TUBD1 – Tubulin delta chain, Homo sapiens

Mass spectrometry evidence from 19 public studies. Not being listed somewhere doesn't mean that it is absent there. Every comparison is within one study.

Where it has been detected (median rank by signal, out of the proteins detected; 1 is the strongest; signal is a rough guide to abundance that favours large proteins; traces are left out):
* blastocyst: #1800 of 5800 (1 study)
* MCF7 cells: #3800 of 6800 (2 studies, 3500 to 4100)
* PEO1 cells: #4200 of 6300 (1 study)
* Jurkat cells: #4700 of 7500 (1 study)
* embryonic stem cells: #4800 of 7200 (1 study)

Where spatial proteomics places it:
* cytosol: NCI-H1975 cells, NCI-H727 cells
* nucleus: U2OS cells

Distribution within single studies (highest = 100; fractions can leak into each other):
* MCF7 cells 100, LCC2 cells 77, HCC70 cells 55, HCC1954 cells 50, down to BT-549 cells 38
* MCF7 cells 100, CAL-51 cells 74, MDA-MB-157 cells 58, T47D cells 54, down to HCC1419 cells 43
* MDA-MB-453 cells 100, HCC2157 cells 57, HCC1599 cells 56, SUM185PE cells 48, down to MDA-MB-468 cells 44
* A3 cells 100, TANOUE cells 74, PEER cells 72, BE-13 cells 70, down to COG-LL-355h cells 30

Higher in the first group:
* chronic heat stress 39 °C for 4 days vs 37 °C, Hsp90β knockout [human HEK293T cells]: 3.2× (n=3)
* large cell neuroendocrine carcinoma vs adenocarcinoma [early-stage non-small cell lung cancer tumours]: 1.5× (n=10)

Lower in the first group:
* CB039 (24 h) vs DMSO [human HCT-116 colon cancer cells]: 2.5× (n=4)
* CB093 (24 h) vs DMSO [human HCT-116 colon cancer cells]: 3.5× (n=4)
* auxin-induced UPF1 depletion (18 h) vs DMSO [human HCT116 cells with auxin-inducible degron-tagged UPF1]: 1.6× (n=5)
* auxin-induced UPF1 depletion (24 h) vs DMSO [human HCT116 cells with auxin-inducible degron-tagged UPF1]: 2.2× (n=4)
* PHD2 and GSTP1 double knockout vs control [human HT29 colorectal cancer cells]: quantified only in Control (n=3)
* day 1 vs day 0 of neuronal differentiation [H9 human embryonic stem cells differentiating into induced neurons by NGN2 induction]: 1.5× (n=2)
* day 2 vs day 0 of neuronal differentiation [H9 human embryonic stem cells differentiating into induced neurons by NGN2 induction]: 1.4× (n=2)
* day 4 vs day 0 of neuronal differentiation [H9 human embryonic stem cells differentiating into induced neurons by NGN2 induction]: 1.7× (n=2)
* day 6 vs day 0 of neuronal differentiation [H9 human embryonic stem cells differentiating into induced neurons by NGN2 induction]: 1.9× (n=2); this study has 3 more such comparisons
* day 7 of neuronal induction vs undifferentiated iPSCs [human iPSC-derived cells carrying doxycycline-inducible NGN2, cultured feeder-free]: quantified only in iPSC (n=3)
* day 14 of neuronal induction vs undifferentiated iPSCs [human iPSC-derived cells carrying doxycycline-inducible NGN2, cultured feeder-free]: quantified only in iPSC (n=3)
* compound T (48 h) vs DMSO [human LNCaP cells]: 1.6× (n=3)
* hypoxia vs normoxia, both at pH 7.4 [human SW1222 colorectal cancer cells]: 2× (n=3)